Lipid species detected by positive-ion LC-MS in the canine cancer cell line Kinsey

Kinsey is one of a panel of canine cancer cell lines whose lipids were profiled to look for markers of ferroptosis sensitivity. Ferroptosis is a form of cell death driven by iron-dependent peroxidation of polyunsaturated lipids. The cells were grown in serum-containing RPMI medium, pelleted, and extracted with methyl-tert-butyl ether before reversed-phase LC-MS in positive-ion mode, which favours neutral lipids and sphingolipids.

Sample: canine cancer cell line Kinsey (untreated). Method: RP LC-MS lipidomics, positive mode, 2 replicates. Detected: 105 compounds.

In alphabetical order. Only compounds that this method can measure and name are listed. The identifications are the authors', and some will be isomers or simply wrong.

| Metabolite | Seen in |
| --- | --- |
| CE 16:0 | 2/2 |
| CE 16:1 | 2/2 |
| CE 17:1 | 2/2 |
| CE 18:1 | 2/2 |
| CE 18:2 | 2/2 |
| CE 18:3 | 2/2 |
| CE 20:1 | 2/2 |
| CE 20:2 | 2/2 |
| CE 20:3 | 2/2 |
| CE 20:4 | 2/2 |
| CE 20:5 | 2/2 |
| CE 22:4 | 2/2 |
| CE 22:5 | 2/2 |
| CE 22:6 | 2/2 |
| CE 24:4 | 2/2 |
| Cer 18:0;O2/16:0 | 2/2 |
| Cer 18:0;O2/22:0;O2 (tentative) | 2/2 |
| Cer 18:0;O2/24:0;O2 (tentative) | 2/2 |
| Cer 18:0;O2/25:0;O2 (tentative) | 2/2 |
| Cer 18:0;O3/24:0;O | 2/2 |
| Cer 18:1;O/24:0 | 2/2 |
| Cer 18:1;O2/16:0 | 2/2 |
| Cer 18:1;O2/18:0 | 2/2 |
| Cer 18:1;O2/22:0 | 2/2 |
| Cer 18:1;O2/24:1 | 2/2 |
| Cer 18:1;O2/26:0 | 1/2 |
| Cer 18:1;O2/26:1 | 2/2 |
| Cer 18:2;O2/22:0 | 1/2 |
| Cer 18:2;O2/24:0 | 2/2 |
| Cer 20:0;O2/24:0;O2 (tentative) | 2/2 |
| Coenzyme Q10 | 2/2 |
| DG 14:0_16:0 | 2/2 |
| DG 14:0_16:1 | 2/2 |
| DG 16:0_16:0 | 2/2 |
| DG 16:0_16:1 | 2/2 |
| DG 16:0_17:1 | 2/2 |
| DG 16:0_18:0 | 2/2 |
| DG 16:0_18:1 | 2/2 |
| DG 16:0_20:4 | 2/2 |
| DG 16:0_22:1 | 2/2 |
| DG 16:1_16:1 | 2/2 |
| DG 16:1_18:1 | 2/2 |
| DG 16:1_21:0 | 2/2 |
| DG 16:1_24:0 | 1/2 |
| DG 17:2_18:0 | 2/2 |
| DG 18:0_18:0 | 2/2 |
| DG 18:0_18:1 | 2/2 |
| DG 18:0_20:2 | 2/2 |
| DG 18:0_20:4 | 2/2 |
| DG 18:1_18:1 | 2/2 |
| DG 18:1_18:2 | 2/2 |
| DG 18:1_19:1 | 2/2 |
| DG 18:1_20:4 | 2/2 |
| DG 18:1_22:6 | 2/2 |
| HexCer 18:0;O2/16:0;O | 2/2 |
| HexCer 18:1;O2/24:0;O | 2/2 |
| HexCer 18:1;O3/26:0;O (tentative) | 2/2 |
| SM 32:0;O2 | 2/2 |
| SM 32:1;O2 | 2/2 |
| SM 33:0;O2 | 2/2 |
| SM 33:1;O2 | 2/2 |
| SM 34:0;O2 | 2/2 |
| SM 34:1;O2 | 2/2 |
| SM 34:1;O3 | 2/2 |
| SM 34:2;O2 | 2/2 |
| SM 35:1;O2 | 2/2 |
| SM 36:0;O2 | 2/2 |
| SM 36:1;O2 | 2/2 |
| SM 36:2;O2 | 2/2 |
| SM 38:0;O2 | 2/2 |
| SM 38:1;O2 | 2/2 |
| SM 40:0;O2 | 2/2 |
| SM 40:1;O2 | 2/2 |
| SM 41:1;O2 | 2/2 |
| SM 42:1;O2 | 2/2 |
| SM 42:2;O2 | 2/2 |
| SM 42:3;O2 | 2/2 |
| SM 44:1;O2 | 2/2 |
| SM 44:2;O2 | 2/2 |
| ST 27:1;O | 2/2 |
| ST 27:2;O | 2/2 |
| TG 12:0_12:0_14:0 | 1/2 |
| TG 12:0_12:0_16:0 | 2/2 |
| TG 12:0_14:0_16:0 | 1/2 |
| TG 13:0_14:0_16:0 | 1/2 |
| TG 14:0_14:0_16:0 | 1/2 |
| TG 14:0_15:0_16:0 | 2/2 |
| TG 14:0_15:0_18:1 | 2/2 |
| TG 14:0_15:0_18:4 | 2/2 |
| TG 14:0_16:0_16:0 | 2/2 |
| TG 14:0_16:0_16:1 | 2/2 |
| TG 14:0_16:0_18:1 | 2/2 |
| TG 14:0_16:1_17:1 | 2/2 |
| TG 15:0_16:0_16:0 | 1/2 |
| TG 15:0_16:0_18:1 | 2/2 |
| TG 15:0_16:1_18:1 | 2/2 |
| TG 16:0_16:0_16:0 | 2/2 |
| TG 16:0_16:0_18:0 | 2/2 |
| TG 16:0_16:0_18:1 | 2/2 |
| TG 16:0_17:0_18:0 | 2/2 |
| TG 16:0_17:0_18:1 | 2/2 |
| TG 16:0_17:1_18:1 | 2/2 |
| TG 16:0_18:0_18:0 | 2/2 |
| TG 16:0_18:0_20:0 | 2/2 |
| TG 16:1_16:1_20:5 | 2/2 |

A broad cholesteryl ester series was detected, spanning saturated CE 16:0 to the omega-3 esters CE 20:5 and CE 22:6. Several ceramides carrying hydroxylated acyl chains are only tentative assignments. Because the medium contained fetal bovine serum, some neutral lipids such as cholesteryl esters may partly derive from serum lipoproteins taken up by the cells.